## SEC31 homolog A, COPII coat complex component (SEC31A) in Chlorocebus sabaeus

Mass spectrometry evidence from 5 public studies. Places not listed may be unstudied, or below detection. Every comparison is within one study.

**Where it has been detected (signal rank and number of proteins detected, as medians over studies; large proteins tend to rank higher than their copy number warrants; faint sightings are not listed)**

- Vero E6 cells  rank 350 of 5100 (2 studies, 220 to 470)
- Vero E6 cells (Chlorocebus sabaeus with Severe acute respiratory syndrome coronavirus 2)  rank 540 of 4300 (4 studies, 240 to 960)
- COS-7 cells  rank 860 of 7900 (1 study)